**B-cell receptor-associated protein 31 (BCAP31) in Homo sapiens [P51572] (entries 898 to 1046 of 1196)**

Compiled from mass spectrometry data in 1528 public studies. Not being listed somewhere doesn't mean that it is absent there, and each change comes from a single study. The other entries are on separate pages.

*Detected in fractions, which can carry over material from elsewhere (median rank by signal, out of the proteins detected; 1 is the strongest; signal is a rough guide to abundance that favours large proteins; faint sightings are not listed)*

• Huh7 cells, cytoplasm; rank 280 of 5700 (1 study)
• K562 cells, mitochondria insoluble fraction; rank 190 of 2700 (1 study)
• K562 cells, NP-40-soluble fraction; rank 290 of 5400 (1 study)
• HUVEC, extracellular matrix deposit; rank 160 of 1700 (1 study)
• spinal cord, synaptoneurosomes; rank 300 of 5500 (1 study)
• SK-BR-3 cells, membranes; rank 200 of 2500 (1 study)
• retina, RIPA buffer extract; rank 280 of 4600 (1 study)
• umbilical vein endothelial cells, mitochondria; rank 220 of 2900 (1 study)
• retinal pigment epithelium, mitochondria-enriched fraction; rank 270 of 4100 (1 study)
• SK-N-BE(2)-C cells, plasma membrane; rank 300 of 4900 (1 study)
• HEK293T cells, microsomes; rank 320 of 5600 (1 study)
• MDA-MB-231 cells, nucleus; rank 300 of 4600 (1 study)
• MIA PaCa-2 cells, membranes; rank 220 of 2300 (1 study)
• breast adipose tissue, extracellular vesicles; rank 220 of 2300 (1 study)
• HEK293 cells, exported nanoparticle-condensate complexes; rank 230 of 2500 (1 study)
• cerebral cortex, microvessels; rank 360 of 6100 (1 study)
• induced pluripotent stem cells, mitochondria-enriched membranes; rank 280 of 3300 (1 study)
• blood plasma, extracellular vesicles; rank 240 of 2500 (3 studies, 230 to 360)
• BEAS-2B cells, cytoplasm; rank 320 of 3800 (1 study)
• fibroblasts, nucleus (Homo sapiens with Murine respirovirus); rank 420 of 6600 (1 study)
• engineered vascular tissue, soluble extract; rank 470 of 8100 (1 study)
• HEK293F cells, microsomes; rank 310 of 3500 (1 study)
• fibroblasts, nucleus; rank 440 of 6600 (1 study)
• SH-SY5Y cells, cell surface; rank 260 of 2300 (1 study)
• lung, soluble fraction; rank 260 of 2300 (1 study)
• cerebral cortex, synaptoneurosomes; rank 430 of 5400 (1 study)
• HEK293T cells, extracellular vesicles; rank 340 of 3400 (2 studies, 140 to 550)
• K562 cells, mitochondria; rank 340 of 3100 (1 study)
• HAP1 cells, mitochondria; rank 320 of 2700 (1 study)
• Kelly cells, plasma membrane; rank 370 of 3400 (1 study)
• 16HBE14o- cells, microvesicles; rank 400 of 3800 (1 study)
• umbilical vein endothelial cells, mitochondria (Homo sapiens with Acinetobacter baumannii); rank 330 of 2600 (1 study)
• IMR-5 cells, plasma membrane; rank 440 of 4500 (1 study)
• vascular smooth muscle cells, extracellular vesicles; rank 320 of 2300 (2 studies, 180 to 450)
• K562 cells, mitochondria soluble fraction; rank 310 of 2200 (1 study)
• plasma cells, cell surface; rank 410 of 3500 (1 study)
• myeloma plasma cells, cell surface; rank 320 of 2000 (1 study)
• apoptotic bodies, extracellular vesicles; rank 340 of 2200 (1 study)
• U2OS cells, mitochondria-enriched membranes; rank 460 of 3900 (1 study)
• tumoroids, culture medium; rank 200 of 760 (1 study)
• pancreatic cancer cell lines, nucleus; rank 390 of 2800 (1 study)
• HEK293T cells, gel filtration complex fractions; rank 300 of 1500 (1 study)
• RPE-1 cells, cell-derived extracellular matrix; rank 270 of 1200 (1 study)
• ascites, extracellular vesicles; rank 300 of 1500 (1 study)
• KG-1a cells, SMA-resistant membranes; rank 400 of 2700 (1 study)
• MCF10A cells, extracellular vesicles; rank 250 of 1000 (1 study)
• DOK cells, migrasomes; rank 390 of 2300 (1 study)
• HEK293T cells, mitochondria; rank 450 of 2800 (2 studies, 430 to 460)
• carotid atherosclerotic plaque, extracellular vesicles; rank 280 of 1100 (1 study)
• PANC-1 cells, extracellular vesicles; rank 440 of 2500 (1 study)
• MDA-MB-231 cells, cytosol; rank 570 of 4200 (1 study)
• IMR-90 cells, soluble fraction; rank 750 of 7100 (1 study)
• HL-60 cells, SMA-resistant membranes; rank 330 of 1400 (1 study)
• bronchial epithelial cells, mucus; rank 570 of 4000 (1 study)
• skin, cellular extract; rank 350 of 1500 (1 study)
• platelets, secretome; rank 400 of 1900 (1 study)
• MOLM-13 cells, mitochondria; rank 440 of 2100 (1 study)
• N/TERT keratinocytes, cell surface; rank 510 of 2800 (1 study)
• lung, extracellular vesicles; rank 420 of 1800 (1 study)
• dermal fibroblasts, extracellular matrix; rank 370 of 1400 (1 study)
• brain white matter, myelin; rank 670 of 4600 (1 study)
• HCT116 cells, membranes; rank 560 of 3100 (2 studies, 510 to 600)
• liver, RIPA-soluble fraction; rank 480 of 2200 (1 study)
• HEK293F cells, cytoplasm; rank 770 of 5700 (1 study)
• fetal cortex cerebroids, insoluble extracellular matrix fraction; rank 520 of 2500 (1 study)
• fibroblasts, mitochondria-enriched membranes; rank 580 of 3100 (1 study)
• foreskin fibroblasts, cytoplasm; rank 810 of 5900 (1 study)
• liver, low-speed pellet; rank 630 of 3600 (1 study)
• NCI-H358 tumoroids, extracellular matrix extract; rank 540 of 2500 (1 study)
• HEK293T cells, FUS droplets; rank 530 of 2400 (1 study)
• KM12L4a cells, culture medium; rank 580 of 2700 (1 study)
• breast fibroblasts, extracellular vesicles; rank 480 of 1900 (1 study)
• HCT116 cells, mitochondria; rank 590 of 2700 (1 study)
• SH-SY5Y cells, extracellular neuromelanin-like granules; rank 500 of 1900 (1 study)
• BEAS-2B cells, nucleus; rank 690 of 3600 (1 study)
• stomach, ultrafiltrate below 10 kDa; rank 480 of 1700 (1 study)
• RPMI 8226 cells, cell surface; rank 630 of 2900 (2 studies, 520 to 730)
• BLaER1 cells, chromatin; rank 810 of 4800 (1 study)
• lung cancer cell lines, culture medium; rank 770 of 4100 (1 study)
• 16HBE14o- cells, microvesicles (Homo sapiens with Mycobacteroides abscessus); rank 810 of 4500 (1 study)
• colorectal cancer cell lines, culture medium; rank 790 of 4100 (1 study)
• BV-173 cells, cell surface; rank 620 of 2500 (1 study)
• trophectoderm stem cells, nanovesicles; rank 560 of 2100 (1 study)
• NB-EBC1 cells, plasma membrane; rank 880 of 5000 (1 study)
• HCT116 cells, nucleus; rank 810 of 4100 (2 studies, 790 to 830)
• SK-N-AS cells, plasma membrane; rank 840 of 4400 (1 study)
• virions (Zaire ebolavirus with Homo sapiens); rank 750 of 3300 (1 study)
• LAPC-4 cells, extracellular vesicles; rank 980 of 5600 (1 study)
• iPSC-derived cardiac fibroblast matrix, decellularized extracellular matrix; rank 990 of 5700 (1 study)
• retina, lysis buffer extract; rank 890 of 4400 (1 study)
• BEL-1 cells, cell surface; rank 650 of 2300 (1 study)
• cancer-associated fibroblasts, culture medium; rank 900 of 4100 (1 study)
• nasal epithelial cells, mucus; rank 920 of 4000 (1 study)
• U2OS cells, nucleus; rank 850 of 3100 (1 study)
• hippocampus, lysis buffer extract; rank 1100 of 4300 (1 study)
• white matter, extracellular vesicles; rank 960 of 3500 (1 study)
• KE-37 cells, centrosomes; rank 900 of 3000 (1 study)
• pancreatic cancer cell lines, culture medium; rank 1100 of 4100 (1 study)
• K562 cells, lysosomal insoluble fraction; rank 990 of 3600 (1 study)
• RPE1 cells, chromatin; rank 1100 of 4600 (1 study)
• HBEC34-KT cells, culture medium; rank 1200 of 5000 (1 study)
• SW480 cells, culture medium; rank 1200 of 5100 (1 study)
• HEK293F cells, nucleus; rank 1200 of 5100 (1 study)
• Huh7 cells, nucleus; rank 1100 of 4200 (1 study)
• AMO-1 cells, cell surface; rank 1000 of 3400 (1 study)
• PC-3 cells, extracellular vesicles; rank 1000 of 3600 (1 study)
• IMR-90 cells, insoluble fraction; rank 1600 of 7300 (1 study)
• LS1034 cells, culture medium; rank 1400 of 5700 (1 study)
• Jurkat cells, extracellular vesicles; rank 1300 of 4600 (1 study)

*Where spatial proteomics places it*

• endoplasmic reticulum; Flp-In 293 cells, MRC-5 cells, fibroblasts, U2OS cells, liver, HEK293 cells, SGBS adipocytes, THP-1 cells, iNeurons, CFBE41o- cells, A549 cells

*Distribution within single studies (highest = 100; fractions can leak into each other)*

• HBMEC/ciB cells crude membranes 100, HBMEC/ciB cells plasma membrane 69, hCMEC/D3 cells crude membranes 57, hCMEC/D3 cells plasma membrane 43
• SUM149PT cells 100, HCC1419 cells 91, MCF7 cells 88, MDA-MB-157 cells 74, down to CAL-51 cells 49
• SUM185PE cells 100, MDA-MB-468 cells 70, MDA-MB-453 cells 64, BT-549 cells 60, down to HCC1937 cells 37
• HT-29 cells 100, RKO cells 79, induced pluripotent stem cells 41
• A-498 cells 100, Caki-1 cells 79, ECRF24 cells 62, Caki-2 cells 55, down to ACHN cells 32
• BV-173 cells cell surface 100, BEL-1 cells cell surface 76, SUP-B15 cells cell surface 38, REH cells cell surface 19, down to RS4;11 cells cell surface 6
• HL-60 cells 100, ME-1 cells 54, SIG-M5 cells 53, SET-2 cells 51, down to SKM-1 cells 12
• SK-MEL-1 cells 100, SK-MEL-3 cells 98, G-361 cells 66, SH-4 cells 63, down to A375 cells 40
• NALL-1 cells 100, Kasumi-10 cells 71, COG-LL-394h cells 66, ALL-PO cells 62, down to 380 cells 31
• NALL-1 cells 100, P12-ICHIKAWA cells 84, COG-LL-394h cells 76, ALL-PO cells 72, down to MN-60 cells 19
• KYSE-270 cells 100, SU.86.86 cells 97, COR-L24 cells 43, TT cells 15
• AsPC-1 cells 100, Hs 766T cells 97, MIA PaCa-2 cells 29, PL45 cells 28
• NUGC cells 100, MKN cells 81, HFE cells 40
• fractions of trophectoderm stem cells: nanovesicles 100, whole 61, extracellular vesicles 41
• adipocytes 100, white adipose tissue 52, stromal vascular fraction 28
• SNU-387 cells 100, HuH-1 cells 57, PLC/PRF/5 cells 57, PH5CH hepatocytes 48, down to HepG2 cells 26
• MCF7 cells 100, SK-MEL-2 cells 69, A431 cells 57, BLM cells 55, down to Jurkat cells 24
• U266 cells extracellular vesicles 100, MM.1S cells extracellular vesicles 37, H929 cells extracellular vesicles 18
• SW1990 cells 100, AsPC-1 cells 50, MIA PaCa-2 cells 40, PANC-1 cells 40, down to HPAC cells 32
• SNU-387 cells 100, HuH-1 cells 58, PLC/PRF/5 cells 57, PH5CH cells 48, down to HepG2 cells 26
• NCI-H23 cells culture medium 100, NCI-H1437 cells culture medium 90, NCI-H1975 cells culture medium 26
• PANC-1 cells 100, PANC-1 and stellate cell co-culture 67, pancreatic stellate cells 29
• CaOV3 cells 100, OVSAHO cells 98, IGROV1 cells 83, SK-OV-3 cells 79, down to A2780 cells 28
• gastric tumor tissue 100, gastric tumor tissue immune cells 50, gastric tumor stroma 44
• MOLM-16 cells 100, K562 cells 87, NOMO-1 cells 46
• BT-549 cells 100, MCF10A cells 66, MDA-MB-231 cells 50
• fractions of HEK293T cells: REEP5-positive ER membrane vesicles 100, microsomes 2, whole 1
• fractions of HEK293T cells: SEC61b-positive ER membrane vesicles 100, microsomes 8, whole 3
• fractions of MDA-MB-231 cells: large extracellular vesicles 100, blebbisomes 58, motile vesicles 36, small extracellular vesicles 11

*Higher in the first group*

• human 1BR3-hTERT immortalized fibroblasts; 6 Gy irradiation (48 h) vs untreated, in PBRM1 knockout cells: 1.3-fold (n=2)
• human 22Rv1 prostate cancer cells; PeS-9 (4 µM, 4 h) vs DMSO vehicle: 1.6-fold (n=3)
• human A375 melanoma cells; riboflavin-deficient vs 1 µM riboflavin medium, 144 h: 1.8-fold (n=5)
• human A673 Ewing sarcoma cells; 3D culture vs 2D adherent culture, control shGFP cells: 1.4-fold (n=3)
• human ASC/TERT1 adipose-derived mesenchymal stem cells carrying an empty vector; osteogenic induction for 14 days vs growth medium (day 0), mock control cells: 2.6-fold (n=3)
• sorted CD14++CD16- classical blood monocytes of adults; ARDS vs healthy control: 1.9-fold (n=4)
• purified blood neutrophil granulocytes from humans; leukocyte adhesion deficiency vs healthy: 1.6-fold (n=3)
• human bone marrow-derived mesenchymal stromal cells expanded in culture; adipogenic differentiation (14 days) vs undifferentiated: 2.3-fold (n=5)
• human BT-549 breast cancer cells vs human MCF-10A breast epithelial cells; BT-549 triple-negative breast cancer cells vs non-tumorigenic MCF-10A cells: 1.5-fold (n=9)
• cultured human cells (FamC set); Torin plus ATR inhibitor vs Torin alone: 1.7-fold (n=4)